rnfC, Ion-translocating oxidoreductase complex subunit C in Pseudomonas aeruginosa

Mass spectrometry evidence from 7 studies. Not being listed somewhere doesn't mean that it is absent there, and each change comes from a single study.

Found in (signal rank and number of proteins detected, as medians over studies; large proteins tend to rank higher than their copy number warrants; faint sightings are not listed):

cultured cells (Pseudomonas aeruginosa with Pseudomonas phage WCHPA-P1)	rank 1500 of 3400 (1 study)
cultured cells	rank 2000 of 3500 (6 studies, 840 to 2700)
cultured cells (Pseudomonas aeruginosa with Pseudomonas phage phiKZ)	rank 2100 of 3300 (1 study)

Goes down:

oxaborole-resistant mutant 5 vs wild type [Pseudomonas aeruginosa cultured in LB medium to early stationary phase]: 1.7× (n=4)